# Cricetulus griseus I79_020170 – Proteasome subunit beta type

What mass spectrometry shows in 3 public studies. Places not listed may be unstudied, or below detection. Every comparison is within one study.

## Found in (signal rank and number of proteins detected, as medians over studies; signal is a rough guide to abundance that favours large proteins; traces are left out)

CHO-K1 cells [#390 of 910 (1 study)]
V79 cells [#680 of 2200 (1 study)]

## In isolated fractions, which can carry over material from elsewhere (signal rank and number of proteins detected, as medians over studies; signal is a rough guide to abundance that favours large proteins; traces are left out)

CHO cells, subcellular fractions pooled [#930 of 4600 (1 study)]